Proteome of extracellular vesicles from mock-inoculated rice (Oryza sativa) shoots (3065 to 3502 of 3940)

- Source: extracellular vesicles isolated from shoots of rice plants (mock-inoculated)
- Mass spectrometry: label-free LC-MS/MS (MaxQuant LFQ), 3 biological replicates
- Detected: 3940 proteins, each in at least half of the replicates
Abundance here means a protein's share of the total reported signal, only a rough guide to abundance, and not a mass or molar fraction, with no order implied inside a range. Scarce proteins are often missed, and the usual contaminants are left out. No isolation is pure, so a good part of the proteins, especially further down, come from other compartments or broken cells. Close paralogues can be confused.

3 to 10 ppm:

| symbol | protein |
| --- | --- |
| ABCG31 | ABC transporter G family member 31 |
| ACLA-2/ACLA-1 | ATP-citrate synthase alpha chain protein 2 |
| ADF2 | Actin-depolymerizing factor 2 |
| AHP1 | Histidine-containing phosphotransfer protein 1 |
| Aldh2a | Mitochondrial aldehyde dehydrogenase ALDH2a |
| ARP3 | Actin-related protein 3 |
| ASMT1 | Acetylserotonin O-methyltransferase 1 |
| AT15 | Acyl transferase 15 |
| AT4 | Acyl transferase 4 |
| BGLU1 | Beta-glucosidase 1 |
| BGLU12 | Beta-glucosidase 12 |
| CCS | Copper chaperone for superoxide dismutase, chloroplastic |
| CESA8 | Probable cellulose synthase A catalytic subunit 8 [UDP-forming] |
| CGT | UDP-glycosyltransferase CGT |
| Cht8 | Chitinase 8 |
| CIPK8 | CBL-interacting protein kinase 8 |
| CML10 | Probable calcium-binding protein CML10 |
| CPA | N-carbamoylputrescine amidase |
| CRK6 | Cysteine-rich receptor-like protein kinase 6 |
| CSN5 | COP9 signalosome complex subunit 5 |
| CYL4 | Cyclase-like protein 4 |
| DAPF | Diaminopimelate epimerase, chloroplastic |
| DHAR2 | Probable glutathione S-transferase DHAR2, chloroplastic |
| EXLA2 | Expansin-like A2 |
| EXPA2 | Expansin-A2 |
| FAHD2/FAHD1 | Oxaloacetate tautomerase FAHD2, mitochondrial |
| FLOT1 | Flotillin-like protein 1 |
| GEP | Probable glutamyl endopeptidase, chloroplastic |
| GLB | Nitrogen regulatory protein P-II homolog |
| GLO4 | Peroxisomal (S)-2-hydroxy-acid oxidase GLO4 |
| GSH1-2 | Glutamate--cysteine ligase B, chloroplastic |
| HAK24/HAK25 | Potassium transporter 24 |
| HAK9 | Probable potassium transporter 9 |
| HAL3 | Phosphopantothenoylcysteine decarboxylase |
| IPP | Soluble inorganic pyrophosphatase |
| ISPG | 4-hydroxy-3-methylbut-2-en-1-yl diphosphate synthase (ferredoxin), chloroplastic |
| JAC1 | Dirigent protein |
| KIN13A | Kinesin-like protein KIN-13A |
| KIN5A | Kinesin-like protein KIN-5A |
| KIN7D | Kinesin-like protein KIN-7D, chloroplastic |
| LGF1 | Hydroxysteroid dehydrogenase |
| LOC_Os03g01800 | Xyloglucan endotransglucosylase/hydrolase |
| LOC_Os03g04260 | glutathione transferase |
| LOC_Os03g06740 | Glutathione reductase |
| LOC_Os03g08860 | FH protein interacting protein FIP1, putative, expressed |
| LOC_Os03g11050 | ADP-glucose pyrophosphorylase |
| LOC_Os03g12730 | non-specific serine/threonine protein kinase |
| LOC_Os03g13220 | Expressed protein |
| LOC_Os03g14030 | Os03g0243900 protein |
| LOC_Os03g16210 | Os03g0268900 protein |
| LOC_Os03g18410 | DNA-directed RNA polymerases I and III subunit RPAC1 |
| LOC_Os03g18520 | glucan endo-1,3-beta-D-glucosidase |
| LOC_Os03g37270 | Os03g0569900 protein |
| LOC_Os03g37580 | Modifier of rudimentary protein, expressed |
| LOC_Os03g38020 | Mps one binder kinase activator-like 1A, putative, expressed |
| LOC_Os03g42900 | KH domain containing protein, expressed |
| LOC_Os03g44900 | Not1 N-terminal domain, CCR4-Not complex component family protein, expressed |
| LOC_Os03g46310 | Expressed protein |
| LOC_Os03g46740 | ABC transporter family protein, expressed |
| LOC_Os03g49960 | Expressed protein |
| LOC_Os03g50740 | Expressed protein |
| LOC_Os03g56410 | Expressed protein |
| LOC_Os03g58060 | 5'-3' exoribonuclease |
| LOC_Os03g60130 | Transcription elongation factor |
| LOC_Os03g61050 | Defective in exine formation protein, putative, expressed |
| LOC_Os03g61600 | phosphoribosylformylglycinamidine cyclo-ligase |
| LOC_Os03g61810 | Guanine deaminase, putative, expressed |
| LOC_Os03g62640 | Os03g0843500 protein |
| LOC_Os03g63150 | Os03g0848700 protein |
| LOC_Os03g63670 | Expressed protein |
| LOC_Os03g63710 | Os03g0854100 protein |
| LOC_Os10g04730 | Os10g0136500 protein |
| LOC_Os10g08840 | Maspardin |
| LOC_Os10g11140 | phosphoglucomutase (alpha-D-glucose-1,6-bisphosphate-dependent) |
| LOC_Os10g26640 | Complex 1 family protein, putative, expressed |
| LOC_Os10g34480 | Cytochrome P450 family protein, expressed |
| LOC_Os10g36848 | Cytochrome P450 84A1, putative, expressed |
| LOC_Os10g38489 | glutathione transferase |
| LOC_Os10g40540 | 3-hydroxyisobutyryl-CoA hydrolase |
| LOC_Os10g42630 | (RAP Annotation release2) NERD domain containing protein |
| LOC_Os10g42940 | ADP-ribosylation factor |
| LOC_Os11g02440 | Chalcone-flavonone isomerase family protein |
| LOC_Os11g04350 | HSR203J, putative, expressed |
| LOC_Os11g05260 | 2-carboxy-D-arabinitol-1-phosphatase |
| LOC_Os11g13880 | Expressed protein |
| LOC_Os11g17610 | ATP-dependent (S)-NAD(P)H-hydrate dehydratase |
| LOC_Os11g18044 | Os11g0283500 protein |
| LOC_Os11g24510 | Carboxypeptidase |
| LOC_Os11g27400 | Glycosyl hydrolases family 18 protein, expressed |
| LOC_Os11g30410 | Ubiquitin-like 1-activating enzyme E1A |
| LOC_Os11g34140 | Expressed protein |
| LOC_Os11g36160 | Receptor kinase-like protein Xa21 |
| LOC_Os11g37730 | Glutathione S-transferase, N-terminal domain containing protein, expressed |
| LOC_Os11g37950 | Barwin, putative, expressed |
| LOC_Os11g43890 | Expressed protein |
| LOC_Os11g47730 | Expressed protein |
| LOC_Os12g05050 | Os12g0145100 protein |
| LOC_Os12g07260 | DNA-binding protein, putative, expressed |
| LOC_Os12g33020 | Mitochondrial import inner membrane translocase subunit Tim17/Tim22/Tim23 family protein, putative, expressed |
| LOC_Os12g34860 | phenylalanine--tRNA ligase |
| LOC_Os12g35290 | Conserved oligomeric Golgi complex subunit 8 |
| LOC_Os12g37780 | Calmodulin-binding protein MPCBP, putative, expressed |
| LOC_Os12g41190 | Os12g0604800 protein |
| LOC_Os12g44020 | Purple acid phosphatase |
| MAP70.1/MAP70.2 | Microtubule-associated protein 70-1 |
| NCBP | Eukaryotic translation initiation factor NCBP |
| ndhA | NAD(P)H-quinone oxidoreductase subunit 1, chloroplastic |
| NOL | Chlorophyll(ide) b reductase NOL, chloroplastic |
| NPR5 | BTB/POZ domain and ankyrin repeat-containing protein NPR5 |
| OEP21 | Outer envelope pore protein 21, chloroplastic |
| Os01g0101200 | Os01g0101200 protein |
| Os01g0102600 | Os01g0102600 protein |
| Os01g0133500 | Os01g0133500 protein |
| Os01g0155400 | Os01g0155400 protein |
| Os01g0155600 | Os01g0155600 protein |
| Os01g0159400 | Os01g0159400 protein |
| Os01g0200400 | Os01g0200400 protein |
| Os01g0205900 | Peroxidase |
| Os01g0209000 | Mannosyltransferase |
| Os01g0251000 | Os01g0251000 protein |
| Os01g0255000 | soluble epoxide hydrolase |
| Os01g0277600 | Phospholipid-transporting ATPase |
| Os01g0279200 | COP9 signalosome complex subunit 2 |
| Os01g0321700 | Protein transport protein SEC23 |
| Os01g0348600 | Glyoxysomal fatty acid beta-chain multifunctional protein |
| Os01g0367900 | Probable chromatin-remodeling complex ATPase chain |
| Os01g0369700 | glutathione transferase |
| Os01g0500900 | Tyrosine--tRNA ligase |
| Os01g0565600 | Os01g0565600 protein |
| Os01g0692300 | Os01g0692300 protein |
| Os01g0734800 | Glycosyltransferase |
| Os01g0749200 | Large ribosomal subunit protein uL13c |
| Os01g0758400 | Phosphatidate cytidylyltransferase |
| Os01g0761300 | Os01g0761300 protein |
| Os01g0763600 | glycerophosphodiester phosphodiesterase |
| Os01g0783500 | Os01g0783500 protein |
| Os01g0796400 | Os01g0796400 protein |
| Os01g0805700 | Os01g0805700 protein |
| Os01g0805800 | Os01g0805800 protein |
| Os01g0831200 | EIP1 |
| Os01g0834200 | V-type proton ATPase subunit a |
| Os01g0834700 | Zinc finger CCCH domain-containing protein 11 |
| Os01g0859200 | Os01g0859200 protein |
| Os01g0860500 | chitinase |
| Os01g0862200 | Os01g0862200 protein |
| Os01g0865100 | Uricase |
| Os01g0867800 | Os01g0867800 protein |
| Os01g0875500 | Beta-galactosidase 3 |
| Os01g0878900 | Os01g0878900 protein |
| Os01g0906200 | Os01g0906200 protein |
| Os01g0911100 | DEAD-box ATP-dependent RNA helicase 30 |
| Os01g0913000 | Thioredoxin F, chloroplastic |
| Os01g0937300 | Os01g0937300 protein |
| Os01g0964000 | Os01g0964000 protein |
| Os02g0131700 | Os02g0131700 protein |
| Os02g0161200 | Zinc finger CCCH domain-containing protein 13 |
| Os02g0167000 | Os02g0167000 protein |
| Os02g0168600 | ubiquitinyl hydrolase 1 |
| Os02g0169900 | Inositol-1-monophosphatase |
| Os02g0173500 | choline-phosphate cytidylyltransferase |
| Os02g0177800 | Os02g0177800 protein |
| Os02g0179100 | 5'-deoxynucleotidase |
| Os02g0179300 | Ubiquitin receptor RAD23 |
| Os02g0180500 | Chorismate mutase |
| Os02g0188000 | Glycosyltransferase |
| Os02g0190600 | lycopene beta-cyclase |
| Os02g0202250 | Os02g0202250 protein |
| Os02g0219400 | Os02g0219400 protein |
| Os02g0302200 | nicotianamine aminotransferase |
| Os02g0437800 | Os02g0437800 protein |
| Os02g0469600 | Os02g0469600 protein |
| Os02g0528200 | Os02g0528200 protein |
| Os02g0538700 | Os02g0538700 protein |
| Os02g0554100 | Os02g0554100 protein |
| Os02g0558100 | Chloride channel protein |
| Os02g0564100 | PHD finger protein ALFIN-LIKE 7 |
| Os02g0567800 | Os02g0567800 protein |
| Os02g0643000 | Os02g0643000 protein |
| Os02g0646500 | Aldehyde dehydrogenase |
| Os02g0658900 | Os02g0658900 protein |
| Os02g0661000 | Os02g0661000 protein |
| Os02g0668100 | Os02g0668100 protein |
| Os02g0678400 | Os02g0678400 protein |
| Os02g0697700 | Os02g0697700 protein |
| Os02g0702800 | Os02g0702800 protein |
| Os02g0709200 | histidinol-phosphate transaminase |
| Os02g0717300 | Os02g0717300 protein |
| Os02g0720200 | Os02g0720200 protein |
| Os02g0722500 | Os02g0722500 protein |
| Os02g0728100 | Os02g0728100 protein |
| Os02g0734600 | Os02g0734600 protein |
| Os02g0736400 | dihydropyrimidine dehydrogenase (NADP(+)) |
| Os02g0736500 | Nicastrin |
| Os02g0741500 | Os02g0741500 protein |
| Os02g0745000 | Os02g0745000 protein |
| Os02g0752000 | Os02g0752000 protein |
| Os02g0779200 | Os02g0779200 protein |
| Os02g0780700 | Os02g0780700 protein |
| Os02g0788500 | Os02g0788500 protein |
| Os02g0789600 | Os02g0789600 protein |
| Os02g0795300 | Os02g0795300 protein |
| Os02g0800000 | Os02g0800000 protein |
| Os02g0810500 | Os02g0810500 protein |
| Os02g0815200 | Os02g0815200 protein |
| Os02g0816100 | Os02g0816100 protein |
| Os02g0816200 | Os02g0816200 protein |
| Os02g0822500 | Phosphatidylinositol 4-phosphate 5-kinase |
| Os02g0829800 | Os02g0829800 protein |
| Os03g0102000 | Os03g0102000 protein |
| Os03g0134300 | ATP phosphoribosyltransferase, chloroplastic |
| Os03g0140500 | Os03g0140500 protein |
| Os03g0143851 | Os03g0143851 protein |
| Os03g0176700 | Os03g0176700 protein |
| Os03g0255100 | Beta-galactosidase 6 |
| Os03g0255200 | Os03g0255200 protein |
| Os03g0266200 | phosphopyruvate hydratase |
| Os03g0359100 | Os03g0359100 protein |
| Os03g0376100 | Os03g0376100 protein |
| Os03g0379700 | Os03g0379700 protein |
| Os03g0439500 | Os03g0439500 protein |
| Os03g0655700 | 3-isopropylmalate dehydrogenase |
| Os03g0674300 | Os03g0674300 protein |
| Os03g0708100 | Phytanoyl-CoA dioxygenase 1 |
| Os03g0816900 | SCAR-like protein 1 |
| Os04g0103300 | Os04g0103300 protein |
| Os04g0119400 | Pyruvate dehydrogenase E1 component subunit alpha-3, chloroplastic |
| Os04g0128001 | Os04g0128001 protein |
| Os04g0252400 | Probable protein transport Sec1a |
| Os04g0348300 | Os04g0348300 protein |
| Os04g0409200 | Os04g0409200 protein |
| Os04g0416000 | Os04g0416000 protein |
| Os04g0429800 | Nicotinate phosphoribosyltransferase |
| Os04g0430200 | Os04g0430200 protein |
| Os04g0439900 | Protein TIC 40, chloroplastic |
| Os04g0452400 | Os04g0452400 protein |
| Os04g0461100 | 30S ribosomal protein 3, chloroplastic |
| Os04g0467700 | indole-3-glycerol-phosphate synthase |
| Os04g0490500 | Os04g0490500 protein |
| Os04g0492100 | RBR-type E3 ubiquitin transferase |
| Os04g0514400 | Os04g0514400 protein |
| Os04g0519900 | Os04g0519900 protein |
| Os04g0528100 | Os04g0528100 protein |
| Os04g0535600 | beta-fructofuranosidase |
| Os04g0570800 | Methyltransferase |
| Os04g0573300 | Os04g0573300 protein |
| Os04g0579700 | Os04g0579700 protein |
| Os04g0585600 | Os04g0585600 protein |
| Os04g0609600 | Probable protein phosphatase 2C 44 |
| Os04g0612500 | Os04g0612500 protein |
| Os04g0616000 | Os04g0616000 protein |
| Os04g0619500 | Os04g0619500 protein |
| Os04g0629000 | Os04g0629000 protein |
| Os04g0653100 | Os04g0653100 protein |
| Os04g0661300 | Os04g0661300 protein |
| Os04g0669500 | Probable carboxylesterase Os04g0669500 |
| Os04g0682050 | Anamorsin homolog 2 |
| Os04g0692800 | Os04g0692800 protein |
| Os05g0101400 | Large ribosomal subunit protein bL28c |
| Os05g0104650 | phosphoribosylformylglycinamidine synthase |
| Os05g0125200 | non-specific serine/threonine protein kinase |
| Os05g0125500 | Isovaleryl-CoA dehydrogenase, mitochondrial |
| Os05g0168500 | Transmembrane 9 superfamily member |
| Os05g0180400 | Os05g0180400 protein |
| Os05g0186300 | Malic enzyme |
| Os05g0188500 | Cohesin subunit SA-3 |
| Os05g0235800 | DNA replication licensing factor MCM6 |
| Os05g0256500 | Os05g0256500 protein |
| Os05g0304400 | Guanosine nucleotide diphosphate dissociation inhibitor |
| Os05g0313500 | Os05g0313500 protein |
| Os05g0345400 | Os05g0345400 protein |
| Os05g0357600 | Os05g0357600 protein |
| Os05g0358400 | Os05g0358400 protein |
| Os05g0392700 | Os05g0392700 protein |
| Os05g0395300 | Os05g0395300 protein |
| Os05g0397650 | RING-type E3 ubiquitin transferase |
| Os05g0401000 | Os05g0401000 protein |
| Os05g0406000 | Os05g0406000 protein |
| Os05g0412800 | glutathione transferase |
| Os05g0421300 | Os05g0421300 protein |
| Os05g0430300 | Os05g0430300 protein |
| Os05g0430800 | Amidophosphoribosyltransferase |
| Os05g0437300 | Os05g0437300 protein |
| Os05g0459700 | Os05g0459700 protein |
| Os05g0511400 | non-specific serine/threonine protein kinase |
| Os05g0524300 | Os05g0524300 protein |
| Os05g0526400 | Reticulon-like protein |
| Os05g0542900 | Os05g0542900 protein |
| Os05g0558400 | Branched-chain-amino-acid aminotransferase |
| Os05g0562300 | Os05g0562300 protein |
| Os05g0594500 | Os05g0594500 protein |
| Os06g0115200 | Os06g0115200 protein |
| Os06g0120200 | Os06g0120200 protein |
| Os06g0121500 | Os06g0121500 protein |
| Os06g0124300 | Os06g0124300 protein |
| Os06g0128300 | Os06g0128300 protein |
| Os06g0137700 | GDP-mannose 4,6-dehydratase |
| Os06g0140100 | Leucine carboxyl methyltransferase 1 homolog |
| Os06g0150100 | Os06g0150100 protein |
| Os06g0151900 | Os06g0151900 protein |
| Os06g0163200 | Os06g0163200 protein |
| Os06g0167000 | Os06g0167000 protein |
| Os06g0178900 | H(+)-exporting diphosphatase |
| Os06g0183800 | Os06g0183800 protein |
| Os06g0186400 | Carboxypeptidase |
| Os06g0192100 | Os06g0192100 protein |
| Os06g0231300 | Os06g0231300 protein |
| Os06g0232200 | fructokinase |
| Os06g0237300 | Os06g0237300 protein |
| Os06g0245800 | Alanine--tRNA ligase, chloroplastic/mitochondrial |
| Os06g0274200 | H/ACA ribonucleoprotein complex subunit 2 |
| Os06g0305200 | Os06g0305200 protein |
| Os06g0320000 | Thioredoxin-like protein Clot |
| Os06g0338900 | Translation initiation factor eIF2B subunit gamma |
| Os06g0339800 | Large ribosomal subunit protein uL30m |
| Os06g0354500 | Acyl-coenzyme A oxidase |
| Os06g0472400 | Os06g0472400 protein |
| Os06g0486400 | Os06g0486400 protein |
| Os06g0496000 | Os06g0496000 protein |
| Os06g0498400 | alpha-glucan, water dikinase |
| Os06g0567900 | L-ascorbate oxidase |
| Os06g0601000 | Os06g0601000 protein |
| Os06g0602500 | Receptor-like serine/threonine-protein kinase |
| Os06g0646400 | Os06g0646400 protein |
| Os06g0664100 | Os06g0664100 protein |
| Os06g0681600 | Peroxidase |
| Os06g0699500 | L-dopachrome isomerase |
| Os06g0707200 | Os06g0707200 protein |
| Os06g0708832 | Os06g0708832 protein |
| Os06g0715600 | BRISC and BRCA1-A complex member 2 |
| Os07g0122400 | Os07g0122400 protein |
| Os07g0172500 | Os07g0172500 protein |
| Os07g0185300 | Os07g0185300 protein |
| Os07g0240300 | Os07g0240300 protein |
| Os07g0445600 | Os07g0445600 protein |
| Os07g0485100 | Beta-ureidopropionase |
| Os07g0486500 | Os07g0486500 protein |
| Os07g0498400 | non-specific serine/threonine protein kinase |
| Os07g0541200 | Os07g0541200 protein |
| Os07g0548900 | Os07g0548900 protein |
| Os07g0556300 | Os07g0556300 protein |
| Os07g0562800 | Os07g0562800 protein |
| Os07g0577700 | Succinate--CoA ligase [ADP-forming] subunit alpha, mitochondrial |
| Os07g0581300 | Os07g0581300 protein |
| Os07g0623600 | Os07g0623600 protein |
| Os07g0661100 | UDP-N-acetylglucosamine--dolichyl-phosphate N-acetylglucosaminephosphotransferase |
| Os07g0661700 | Os07g0661700 protein |
| Os07g0671800 | Os07g0671800 protein |
| Os07g0673500 | Os07g0673500 protein |
| Os07g0690400 | protein-serine/threonine phosphatase |
| Os08g0109300 | Probable adenylate kinase 2, chloroplastic |
| Os08g0113200 | Os08g0113200 protein |
| Os08g0176100 | Phosphopantothenate--cysteine ligase 2 |
| Os08g0202300 | Os08g0202300 protein |
| Os08g0203300 | Os08g0203300 protein |
| Os08g0205200 | Os08g0205200 protein |
| Os08g0206600 | Os08g0206600 protein |
| Os08g0224200 | YTH domain-containing family protein |
| Os08g0225000 | 3-hydroxyacyl-[acyl-carrier-protein] dehydratase |
| Os08g0241600 | glucose-6-phosphate 1-epimerase |
| Os08g0299000 | Os08g0299000 protein |
| Os08g0338700 | GrpE protein homolog |
| Os08g0424200 | Os08g0424200 protein |
| Os08g0517500 | Os08g0517500 protein |
| Os08g0529800 | Lipase |
| Os08g0547800 | Os08g0547800 protein |
| Os08g0556900 | Os08g0556900 protein |
| Os08g0557400 | acid phosphatase |
| Os09g0123100 | Os09g0123100 protein |
| Os09g0249900 | Ferredoxin-thioredoxin reductase catalytic chain, chloroplastic |
| Os09g0308900 | Os09g0308900 protein |
| Os09g0362500 | Aminopeptidase M1-C |
| Os09g0380000 | Os09g0380000 protein |
| Os09g0380050 | Os09g0380050 protein |
| Os09g0397700 | Os09g0397700 protein |
| Os09g0439500 | Chlorophyll a-b binding protein, chloroplastic |
| Os09g0439600 | Exocyst subunit Exo70 family protein |
| Os09g0446200 | Os09g0446200 protein |
| Os09g0461700 | Os09g0461700 protein |
| Os09g0467100 | Phosphoribosylaminoimidazole-succinocarboxamide synthase, chloroplastic |
| Os09g0491788 | Os09g0491788 protein |
| Os09g0530300 | Os09g0530300 protein |
| Os09g0542100 | Os09g0542100 protein |
| Os09g0544400 | glutathione transferase |
| Os09g0558300 | Os09g0558300 protein |
| Os09g0565400 | Os09g0565400 protein |
| Os10g0113000 | Probable NAD(P)H-dependent oxidoreductase 1 |
| Os10g0403700 | Os10g0403700 protein |
| Os10g0456500 | Os10g0456500 protein |
| Os10g0530500 | Os10g0530500 protein |
| Os10g0578000 | Os10g0578000 protein |
| Os11g0180200 | Os11g0180200 protein |
| Os11g0183800 | Os11g0183800 protein |
| Os11g0256050 | Os11g0256050 protein |
| Os11g0433600 | Os11g0433600 protein |
| Os11g0479100 | Os11g0479100 protein |
| Os11g0482100 | Os11g0482100 protein |
| Os11g0507200 | Os11g0507200 protein |
| Os11g0577800 | Os11g0577800 protein |
| Os11g0644100 | Os11g0644100 protein |
| Os11g0670700 | Vacuolar protein sorting-associated protein |
| Os12g0131701 | Os12g0131701 protein |
| Os12g0134200 | Os12g0134200 protein |
| Os12g0285500 | Probable Ufm1-specific protease |
| Os12g0534000 | Os12g0534000 protein |
| Os12g0628600 | Thaumatin-like protein |
| OSJNBa0049B20.19 | Isocitrate dehydrogenase [NADP] |
| OSL2 | Gamma-aminobutyrate transaminase 1, mitochondrial |
| OsMCA1 | Mid1-complementing activity 1 |
| OsMCP | Sulfite oxidase |
| P0047B08.9 | Malate dehydrogenase |
| P0413G02.28 | Os01g0777200 protein |
| P0482D04.4 | Enoyl CoA hydratase-like protein |
| P0560C03.1 | threonine synthase |
| P0617C02.103 | Peroxidase |
| P0617C02.121 | Os07g0105900 protein |
| PAP3 | Probable plastid-lipid-associated protein 3, chloroplastic |
| PDS | 15-cis-phytoene desaturase, chloroplastic/chromoplastic |
| PEX11-1 | Peroxisomal membrane protein 11-1 |
| pinA | Bowman-Birk type proteinase inhibitor A |
| PRMT1 | Protein arginine N-methyltransferase 1 |
| prx122 | Peroxidase |
| PURA1 | Adenylosuccinate synthetase 1, chloroplastic |
| RAC5 | Rac-like GTP-binding protein 5 |
| RF2b | Transcription factor RF2b |
| RGG1 | Guanine nucleotide-binding protein subunit gamma 1 |
| Rice2 | Cytochrome P450 |
| RLCK176 | Receptor-like cytoplasmic kinase 176 |
| RPE | Ribulose-phosphate 3-epimerase, chloroplastic |
| rps14 | Small ribosomal subunit protein uS14c |
| rps19-A | Small ribosomal subunit protein uS19c |
| SAPK2/SAPK10 | Serine/threonine-protein kinase SAPK2 |
| SPP1/SPP2 | Signal peptide peptidase 1 |
| SPS1 | Probable sucrose-phosphate synthase 1 |
| TPR1 | Protein TPR1 |
| TPR2 | Protein TOPLESS-RELATED PROTEIN 2 |
| TUBG2 | Tubulin gamma-2 chain |
| U2AF35B | Splicing factor U2af small subunit B |
| U2AF65B | Splicing factor U2af large subunit B |